# Mus musculus Optineurin (Optn) [Q8K3K8]

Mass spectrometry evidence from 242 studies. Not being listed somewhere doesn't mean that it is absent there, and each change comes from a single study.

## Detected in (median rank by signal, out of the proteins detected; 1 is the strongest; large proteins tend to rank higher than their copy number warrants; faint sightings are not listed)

  mini-oocytes [rank 720 of 6000 (1 study)]
  glomeruli [rank 930 of 9700 (1 study)]
  B16 cells [rank 840 of 5600 (1 study)]
  preCFU-E bone marrow progenitors [rank 900 of 4400 (1 study)]
  MH22a cells [rank 1100 of 6300 (1 study)]
  preMegE bone marrow progenitors [rank 940 of 4200 (1 study)]
  iKras PDAC cells [rank 1100 of 5100 (1 study)]
  Hepa 1-6 cells [rank 1400 of 7800 (1 study)]
  subcutaneous adipose tissue [rank 1500 of 8700 (1 study)]
  primary neurons [rank 1800 of 9200 (1 study)]
  reticulocytes [rank 830 of 1900 (1 study)]
  hepatocytes [rank 1600 of 5800 (2 studies, 1100 to 2100)]
  mast cells [rank 1700 of 6600 (1 study)]
  visceral adipose tissue [rank 2000 of 8700 (1 study)]
  hepatoma cells [rank 1900 of 8600 (1 study)]
  retina [rank 1400 of 4500 (12 studies, middle half 1200 to 1600)]
  dorsal root ganglion [rank 1900 of 7900 (3 studies, 1600 to 3000)]
  lens [rank 1300 of 3100 (2 studies, 1200 to 1300)]
  neural retina [rank 1800 of 6200 (2 studies, 980 to 2700)]
  lens fiber cells [rank 1100 of 2300 (1 study)]
  glomerulus [rank 1900 of 6100 (3 studies, 1700 to 2700)]
  calvaria [rank 1600 of 4600 (1 study)]
  diaphragm [rank 2000 of 6100 (1 study)]
  heart left ventricle [rank 1800 of 5000 (3 studies, 1400 to 1900)]
  full-grown oocytes [rank 1500 of 3200 (2 studies, 1300 to 1600)]
  intestine [rank 2400 of 7600 (3 studies, 2300 to 3900)]
  colon epithelial cells [rank 2400 of 6800 (3 studies, 2100 to 2900)]
  brown adipose tissue [rank 2200 of 6000 (5 studies, 950 to 4000)]
  peripheral nerve [rank 1600 of 2900 (1 study)]
  muscle stem cells [rank 2400 of 6900 (1 study)]
  C2C12 cells [rank 2500 of 7200 (1 study)]
  B cells [rank 2600 of 7500 (1 study)]
  epididymal white adipose tissue [rank 2200 of 5500 (4 studies, 1300 to 3400)]
  bone marrow neutrophils [rank 1900 of 3800 (2 studies)]
  liver sinusoidal endothelial cells [rank 2500 of 6500 (1 study)]
  lung neutrophils [rank 2000 of 4200 (1 study)]
  RAW264.7 cells [rank 1600 of 2800 (1 study)]
  peritoneal mast cells [rank 2200 of 4700 (1 study)]
  femur [rank 2500 of 6200 (1 study)]
  embryonic fibroblasts [rank 2800 of 7300 (8 studies, middle half 2600 to 3700)]
  muscle [rank 1900 of 3500 (1 study)]
  round spermatids [rank 2800 of 7000 (1 study)]
  T cells [rank 2900 of 7400 (1 study)]
  skeletal muscle [rank 2100 of 3700 (6 studies, 1300 to 4000)]
  spleen [rank 2800 of 6600 (9 studies, middle half 2500 to 3400)]
  morula [rank 2000 of 3300 (1 study)]
  lung tumor [rank 2600 of 5500 (1 study)]
  pelvis [rank 2800 of 6100 (1 study)]
  forearm bone [rank 2800 of 6400 (1 study)]
  liver [rank 2700 of 5600 (47 studies, middle half 2000 to 3600)]
  heart [rank 2400 of 4600 (17 studies, middle half 2100 to 2800)]
  ML-1 cells [rank 3000 of 7000 (1 study)]
  kidney glomerulus [rank 3500 of 8800 (1 study)]
  bone marrow-derived macrophages [rank 3300 of 7800 (3 studies, 3300 to 4800)]
  fibroblasts [rank 3300 of 7900 (1 study)]
  soleus muscle [rank 2600 of 4900 (4 studies, 2500 to 3100)]
  spermatogonia [rank 2900 of 5900 (2 studies, 2900 to 3000)]
  subcutaneous white adipose tissue [rank 3000 of 6100 (3 studies, 2900 to 3600)]
  right ventricle [rank 2700 of 4900 (2 studies, 2600 to 2800)]
  small cell lung cancer cells [rank 3000 of 5700 (1 study)]
  muscle-tendon junction [rank 2300 of 3400 (1 study)]
  podocytes [rank 2900 of 5500 (2 studies, 1800 to 4000)]
  kidney [rank 3300 of 6700 (4 studies, 2800 to 5200)]
  left ventricle [rank 2800 of 4900 (4 studies, 2200 to 3600)]
  left atrium [rank 3000 of 5500 (1 study)]
  bone marrow [rank 3600 of 7600 (2 studies, 2900 to 4200)]
  B16-F10 cells [rank 3500 of 7400 (1 study)]
  brain [rank 3700 of 7700 (8 studies, middle half 3200 to 4200)]
  Hoxb8-derived macrophages [rank 2700 of 4300 (1 study)]
  quadriceps muscle [rank 2700 of 4000 (1 study)]
  primary myoblasts [rank 3200 of 6000 (1 study)]
  gonadal white adipocytes [rank 3700 of 7600 (1 study)]
  cortical neurons [rank 3900 of 8600 (1 study)]
  right atrium [rank 3100 of 5500 (1 study)]
  cortical astrocytes [rank 3400 of 6500 (1 study)]
  oocytes [rank 2900 of 4700 (2 studies, 2300 to 3600)]
  midbrain [rank 3100 of 5100 (1 study)]
  gonadal adipose tissue [rank 3500 of 6400 (1 study)]
  pancreatic cancer cells [rank 3700 of 7100 (1 study)]
  Ba/F3 cells [rank 3400 of 5700 (1 study)]
  skin fibroblasts [rank 3300 of 5400 (1 study)]
  testis [rank 3900 of 7200 (5 studies, 1900 to 4600)]
  MutuDC cells [rank 3700 of 6400 (1 study)]
  spermatocytes [rank 3800 of 7000 (1 study)]
  pancreatic cancer organoids [rank 3300 of 5100 (1 study)]
  lung adenocarcinoma cells [rank 3500 of 5500 (1 study)]
  BV-2 cells [rank 4300 of 8100 (1 study)]
  hippocampus [rank 4200 of 7700 (3 studies, 2600 to 5000)]
  NIH-3T3 cells [rank 4000 of 6800 (1 study)]
  embryonic stem cells [rank 3700 of 6100 (2 studies, 3000 to 4500)]
  adipose tissue [rank 3900 of 6500 (1 study)]
  hematopoietic progenitor cells [rank 4000 of 6600 (1 study)]
  E0771 cells [rank 3800 of 6000 (1 study)]
  Neuro-2a cells [rank 4200 of 7200 (2 studies, 3800 to 4600)]
  small intestine [rank 3900 of 6000 (2 studies, 3500 to 4400)]
  posterior presomitic mesoderm [rank 4400 of 7400 (1 study)]
  NSC-34 cells [rank 4100 of 6300 (1 study)]
  cultured microglia [rank 4300 of 7000 (1 study)]
  sciatic nerve [rank 4100 of 6400 (3 studies, 1800 to 4200)]
  thalamus [rank 4900 of 8800 (1 study)]
  lung fibroblasts [rank 4400 of 7100 (1 study)]
  pluripotent stem cells [rank 4500 of 7000 (1 study)]
  blood progenitor cells [rank 4900 of 8300 (1 study)]
  lung [rank 5000 of 8400 (3 studies, 4300 to 5400)]
  N9 microglia [rank 4400 of 6300 (1 study)]
  thoracic aorta [rank 5000 of 7900 (1 study)]
  IMG microglial cells [rank 5100 of 8100 (1 study)]
  ovary [rank 5100 of 7900 (1 study)]
  pancreatic islets [rank 5400 of 8400 (3 studies, 2900 to 5900)]
  cerebral cortex [rank 5500 of 8600 (1 study)]
  striatum [rank 5800 of 8800 (1 study)]
  spinal cord macrophages [rank 5700 of 8400 (1 study)]

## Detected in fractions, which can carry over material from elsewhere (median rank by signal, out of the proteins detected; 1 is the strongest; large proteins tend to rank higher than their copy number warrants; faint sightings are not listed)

  retina photoreceptor segments, photoreceptor segments [rank 750 of 3000 (1 study)]

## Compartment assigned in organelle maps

  cytoplasm [liver]

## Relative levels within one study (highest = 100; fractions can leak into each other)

  left ventricle 100, right ventricle 71, left atrium 60, right atrium 46
  podocytes 100, glomerular endothelial cells 21
  liver 100, brain 49, kidney 44
  heart 100, subcutaneous white adipose tissue 59, skeletal muscle 58, gonadal adipose tissue 47, down to large intestine 17
  dorsal root ganglion 100, sciatic nerve 52, dorsal spinal cord 50

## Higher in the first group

  B cells purified from lymph nodes of adult C57BL/6 mice; anti-CD40 (40 h) vs naive: 2.9-fold (n=3)
  B cells purified from lymph nodes of adult C57BL/6 mice; anti-CD40 + IL-4 (40 h) vs naive: 9.1-fold (n=3)
  B cells purified from lymph nodes of adult C57BL/6 mice; anti-IgM (40 h) vs naive: 6.2-fold (n=3)
  B cells purified from lymph nodes of adult C57BL/6 mice; anti-IgM + anti-CD40 (40 h) vs naive: 7.9-fold (n=3); this study has 2 more such comparisons
  mouse Ba/F3 pro-B cells expressing JAK2 V617F; Ybx1 shRNA knockdown vs non-targeting shRNA: 1.6-fold (n=4)
  single pre-implantation mouse embryos; L-carnitine vs none, both under mTOR inhibitor for 2 days: 2.2-fold (n=5)
  cytoplasmic fraction of bone marrow cells from INR leukemic mice co-cultured with bone marrow endothelial cells; Compound 27 Elovl1 inhibitor (5 days) vs vehicle: 1.9-fold (n=3)
  mouse C3H10T1/2 cells; Acly shRNA knockdown vs control: 1.8-fold (n=3)
  primary CD4+ T cells from mice transduced with a Foxk1 vector vs primary CD4+ T cells from mice transduced with an empty vector; FOXK1 overexpression vs empty vector, non-stimulated: 1.5-fold (n=4)
  mouse embryonic stem cells (E14TG2a) differentiated towards epiblast-like cells; 24 h of epiblast-like cell induction vs untreated: 8.6-fold (n=4)
  mouse embryonic stem cells (E14TG2a) differentiated towards epiblast-like cells; 48 h of epiblast-like cell induction vs untreated: 22-fold (n=4)
  mouse embryonic stem cells (E14TG2a) differentiated towards epiblast-like cells; 72 h of epiblast-like cell induction vs untreated: 22-fold (n=4)
  epiblast-like cells differentiated for 48 h from mouse J1 embryonic stem cells vs naive mouse J1 embryonic stem cells cultured in 2i/LIF; epiblast-like cells (48 h differentiation) vs naive embryonic stem cells, both wild type: 1.7-fold (n=3)
  heart of young mice; cardiac-specific Cox10 knockout vs wild type: 2.6-fold (n=5)
  heart tissue of mice; Barth syndrome model vs wild type, both given solvent: 3.8-fold (n=3)
  left ventricular heart tissue of mice with cardiomyocyte-selective Rhot1/2 deletion or controls; cardiomyocyte Rhot1/2 knockout vs control, at 4 weeks of age: 1.4-fold (n=6)
  neutrophils differentiated from mouse Hoxb8 cells for 4 days vs mouse Hoxb8 cell-derived progenitors, before differentiation; day 4 neutrophils vs day 0 progenitors, control cells: 2.5-fold (n=3)
  inguinal white adipose tissue of adult male C57BL/6J mice; high-fat diet-induced obesity vs chow-fed control: 5.2-fold (n=5)
  mini-gut organoids grown from mouse Lgr5+ intestinal stem cells in Matrigel; differentiated enterocyte-like state (Wnt inhibition with IWP-2) vs crypt-like state (Wnt stimulation with CHIR99021): 1.8-fold (n=3)
  mini-gut organoids grown in Matrigel from mouse Lgr5+ intestinal stem cells; differentiated (Wnt inhibition, IWP-2) vs crypt-like (Wnt stimulation, CHIR99021): 1.8-fold (n=3)
  liver of mice; liver-specific Lonp1 knockout vs wild type: 2.3-fold (n=3)
  cytoplasmic fraction of livers from 3-month-old C57BL/6 mice; hepatocyte-specific Atg7 knockout vs control: 2.3-fold
  liver of mice; partial hepatectomy vs control: 1.8-fold (n=7)
  quiescent primary lung fibroblasts from mice, grown to confluence in culture; 32 °C vs 37 °C, both in 350 mOsm/l medium: 1.3-fold (n=2)
  oocyte-like cells (mini-oocytes) induced in culture from mouse embryonic stem cells vs fully grown oocytes collected from ovaries of mice; 4F mini-oocytes (day 21) vs in vivo fully grown oocytes: 3.7-fold (n=3)
  oocyte-like cells (mini-oocytes) induced in culture from mouse embryonic stem cells vs fully grown oocytes collected from ovaries of mice; 8F mini-oocytes (day 21) vs in vivo fully grown oocytes: 2.4-fold (n=3)
  MutuDC dendritic cell line from mouse; CpG vs mock: 2.3-fold (n=3)
  MutuDC dendritic cell line from mouse; bafilomycin A1 vs mock: 1.6-fold (n=3)
  oocytes isolated from mouse ovaries; postnatal day 5 vs day 2: 12-fold (n=6)
  pancreas of mice; cerulein-induced acute pancreatitis vs sham: 1.6-fold (n=6)
  pancreatic islets of female mice; beta-cell Vps41 knockout vs floxed control: 8.3-fold (n=3)
  subcutaneous white adipose tissue of adult male C57BL/6 mice; high-fat diet vs control diet: 1.8-fold (n=6)

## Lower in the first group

  secreted proteins in concentrated culture supernatant of mouse 9091 pancreatic cancer cells; trametinib plus nintedanib (3 days) vs untreated: 1.8-fold (n=3)
  splenic CD23+ B cells from mice, purified and stimulated in vitro; TLR9 ligand added vs none, in wild-type B cells stimulated with anti-IgM and anti-CD40: 1.4-fold (n=4)
  FACS-sorted blood progenitor cells from mice; GATA-2 -77 enhancer mutant vs wild type: 5.1-fold (n=3)
  bone marrow-derived macrophages differentiated in vitro with M-CSF from C57BL/6J mice; LPS plus dexamethasone vs LPS alone (24 h): 1.9-fold (n=4)
  brain of C57BL/6J mice; 4 weeks vs 1 week of age: 1.6-fold (n=9)
  C2C12 mouse myoblast cells; Zbed6 knockout vs wild type: 2.5-fold
  decellularized extracellular matrix of colon from mice; DSS colitis day 80 vs healthy: 4.9-fold (n=5)
  EpCAM+ colonic epithelial cells sorted from distal colon of C57BL/6 mice; wild-type C. rodentium-attached cells (6 dpi) vs uninfected: 1.4-fold (n=3)
  EpCAM+ colonic epithelial cells sorted from distal colon of C57BL/6 mice; CRM12 C. rodentium-attached cells (6 dpi) vs uninfected: 1.4-fold (n=3)
  EpCAM+ colonic epithelial cells sorted from distal colon of C57BL/6 mice; C. rodentium-attached vs non-attached cells, wild-type infection at 6 dpi: 1.4-fold (n=3)
  EpCAM+ colonic epithelial cells sorted from distal colon of C57BL/6 mice; C. rodentium-attached vs non-attached cells, CRM12 infection at 6 dpi: 1.3-fold (n=3)
  mouse embryonic fibroblasts and early iPSC colonies during reprogramming with Yamanaka factors; CYLD-deficient vs wild-type, day 4 of reprogramming: quantified only in WT day 4 (n=3)
  immortalized mouse embryonic fibroblasts; Clpp knockout vs control, both with non-targeting siRNA: quantified only in control (n=3)
  immortalized mouse embryonic fibroblasts; Lonp1 siRNA knockdown (48 h) vs non-targeting siRNA: quantified only in control (n=3)
  immortalized mouse embryonic fibroblasts; Clpp knockout plus Lonp1 knockdown vs control: quantified only in control (n=3)
  gastrocnemius muscle of adult male mice; muscle-specific Taz knockout vs wild type, both on high-fat diet with fish oil: 1.5-fold (n=4)
  medium conditioned for 24 h by gonadal white adipose tissue adipocytes from high-fat-diet-fed mice; medium from Atg7 knockout adipocytes vs medium from wild type adipocytes, both on high-fat diet: 1.8-fold (n=4)
  NP-40 soluble fraction of left ventricles of 14-17 week old mice; Rbm20 P635L knock-in vs wild type: 1.3-fold (n=6)
  NP-40 soluble fraction of left ventricles of 14-17 week old mice; Rbm20 R636Q knock-in vs wild type: 1.4-fold (n=6)
  RNA-crosslinked protein interface fraction (OOPS) of mouse iKras pancreatic ductal adenocarcinoma cells; Kras G12D induction (doxycycline 24 h) vs uninduced: 2.5-fold (n=6)
  organic phase (non-RNA-bound) protein fraction (OOPS) of mouse iKras pancreatic ductal adenocarcinoma cells; Kras G12D induction (doxycycline 24 h) vs uninduced: 2-fold (n=8)
  kidney of C57BL/6J mice; 4 weeks vs 1 week of age: 1.6-fold (n=10)
  isolated glomeruli of mice; anti-THSD7A IgG vs control IgG, in wild-type mice: 1.6-fold (n=7)
  whole lenses of postnatal day 1 C57BL/6J mice; K6W-Ub transgenic vs wild type, at postnatal day 1: 1.5-fold (n=3)
  whole lenses of postnatal day 30 C57BL/6J mice vs whole lenses of postnatal day 1 C57BL/6J mice; postnatal day 30 vs postnatal day 1, wild type: 1.3-fold (n=3)
  allograft tumors of mouse melanoma cells grown in C57BL/6 mice; Ndufs4 knockout vs non-targeting control: 1.6-fold (n=4)
  mouse MH22a hepatoma cells; tirapazamine-resistant subline (kept in 5 µM tirapazamine) vs parental line: 2-fold (n=3)
  oocytes isolated from mouse ovaries; postnatal day 15 vs day 10: 4.2-fold (n=6)
  oocytes isolated from mouse ovaries; postnatal day 21 vs day 15: 2.1-fold (n=6)
  primary hepatocytes isolated from liver of adult male C57BL/6NTac mice and 2D-cultured vs liver of adult male C57BL/6NTac mice; 24 h 2D culture of primary hepatocytes vs whole liver: 3.6-fold (n=8)
  sorted male germ cells from mouse testis; zygotene vs leptotene spermatocytes: 2.1-fold (n=3)
  in vitro cultured undifferentiated spermatogonia from mouse testis; retinoic acid (36 h) vs untreated: 1.4-fold (n=3)
  spleen of C57BL/6J mice; 4 weeks vs 1 week of age: 1.8-fold (n=10)
  testes of adult mice; Mov10l1 conditional knockout vs littermate control: 3.1-fold (n=5)
  in vitro polarised CD4+ T cells from spleen and lymph nodes of mice; pathogenic Th2 (TSLP + anti-GITR) vs classical Th2 polarisation, in HDAC1 knockout cells: 1.3-fold (n=4)

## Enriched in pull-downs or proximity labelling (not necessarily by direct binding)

  affinity pull-downs from cultured mouse cells; TBK1 pull-down vs GFP alone: quantified only in TBK1 bait (n=8)

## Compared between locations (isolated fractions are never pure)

  Mus musculus; cTECs vs mTECs: 1.6-fold higher (n=3)
  Mus musculus; dorsal spinal cord vs dorsal root ganglia: 1.9-fold lower (n=6)
  Mus musculus nuclear extract; kidney vs liver, ZT4: 1.8-fold lower (n=3)
  Mus musculus nuclear extract; kidney vs liver, ZT7: 1.9-fold lower (n=3)
  Mus musculus nuclear extract; kidney vs liver, ZT10: 1.8-fold lower (n=3)
  heart tissue of mice; left atrium vs left ventricle: 1.7-fold lower (n=3)
  Mus musculus; liver vs brain: 2-fold higher (n=2)
  Mus musculus nuclear extract; lung vs liver, ZT7: 2.4-fold lower (n=3)
  Mus musculus; podocytes vs endothelial cells: 4.6-fold higher (n=5)
  Mus musculus; outer nuclear layer vs photoreceptor segments, in control mice: 3-fold lower (n=6)
  heart tissue of mice; right atrium vs right ventricle: 1.5-fold lower (n=3)

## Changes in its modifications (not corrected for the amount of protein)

  S184 phosphorylation (Q8K3K8): ULK1/ULK2 double knockout mouse embryonic fibroblasts; HBSS starvation (1 h) vs fed DMEM, in ULK1-re-expressing cells: 1.7-fold higher (n=5)
  S187 phosphorylation (Q8K3K8): mouse 3T3-L1 adipocytes differentiated in culture; insulin (100 nM, 10 min) vs no insulin, in control cells: 1.6-fold lower (n=6)
  S187 phosphorylation (Q8K3K8): mouse 3T3-L1 adipocytes differentiated in culture; insulin (100 nM, 10 min) vs no insulin, in dexamethasone-treated cells: 1.6-fold lower (n=4)
  S187 phosphorylation (Q8K3K8): mouse 3T3-L1 adipocytes differentiated in culture; TNF vs untreated, both insulin-stimulated: 1.9-fold higher (n=4)
  S187 phosphorylation (Q8K3K8): mouse 3T3-L1 adipocytes differentiated in culture; antimycin A vs untreated, both insulin-stimulated: 2.1-fold higher (n=4)
  S187 phosphorylation (Q8K3K8): mouse 3T3-L1 adipocytes differentiated in culture; antimycin A vs untreated, both unstimulated: 1.8-fold higher (n=4)
  S218 phosphorylation (Q8K3K8): mouse 3T3-L1 adipocytes differentiated in culture; TNF vs untreated, both insulin-stimulated: 1.7-fold higher (n=4)
  S297 and/or S300 phosphorylation (Q8K3K8): mouse Ba/F3 pro-B cells expressing JAK2 V617F; Ybx1 shRNA knockdown vs non-targeting shRNA: 2-fold lower (n=4)
  S297 and/or S300 phosphorylation (Q8K3K8): mouse embryonic stem cells (E14TG2a) differentiated towards epiblast-like cells; 72 h of epiblast-like cell induction vs untreated: 3.9-fold higher (n=4)
  S345 phosphorylation (Q8K3K8): mouse 3T3-L1 adipocytes differentiated in culture; insulin (100 nM, 10 min) vs no insulin, in dexamethasone-treated cells: 5-fold lower (n=4)
  S345 phosphorylation (Q8K3K8): mouse Ba/F3 pro-B cells expressing JAK2 V617F; Ybx1 shRNA knockdown vs non-targeting shRNA: quantified only in Ybx1 knockdown (n=4)
  S345 phosphorylation (Q8K3K8): liver of mice; long-acting glucagon analogue vs vehicle, chow diet: 2.9-fold higher (n=4)
  S345 phosphorylation (Q8K3K8): muscle bundles of mice; compound 258 (2 h) vs vehicle (2 h): 4.3-fold higher (n=5)
  S345 phosphorylation (Q8K3K8): muscle bundles of mice; compound 258 (30 min) vs vehicle (30 min): 12-fold higher (n=5)
  S345 phosphorylation (Q8K3K8): isolated pancreatic islets of mice; norepinephrine (30 min) vs untreated: 1.8-fold lower (n=3)
  S530 phosphorylation (Q8K3K8): mouse 3T3-L1 adipocytes differentiated in culture; insulin (100 nM, 10 min) vs no insulin, in MPQ-treated cells: 6.3-fold higher (n=4)
  S556 phosphorylation (Q8K3K8): mouse 3T3-L1 adipocytes differentiated in culture; insulin (100 nM, 10 min) vs no insulin, in dexamethasone-treated cells: 1.7-fold lower (n=4)
  S556 phosphorylation (Q8K3K8): mouse 3T3-L1 adipocytes differentiated in culture; TNF vs untreated, both unstimulated: 1.7-fold higher (n=4)
  T210 phosphorylation (Q8K3K8): mouse NMuMG mammary epithelial cells stably expressing the indicated construct; Fgfr2 lacking exon 18 overexpression vs GFP: 1.9-fold lower (n=4)
  T210 phosphorylation (Q8K3K8): mouse NMuMG mammary epithelial cells stably expressing the indicated construct; Fgfr2 lacking exon 18 vs full-length Fgfr2: 1.6-fold lower (n=4)
  T210 phosphorylation (Q8K3K8): mouse NMuMG mammary epithelial cells stably expressing the indicated construct; Fgfr2 lacking exon 18 fused to Bicc1 vs full-length Fgfr2 fused to Bicc1: 1.6-fold lower (n=3)
  Y537 phosphotyrosine (Q8K3K8): mouse NMuMG mammary epithelial cells stably expressing the indicated construct; Fgfr2 lacking exon 18 vs full-length Fgfr2: 2.2-fold lower (n=3)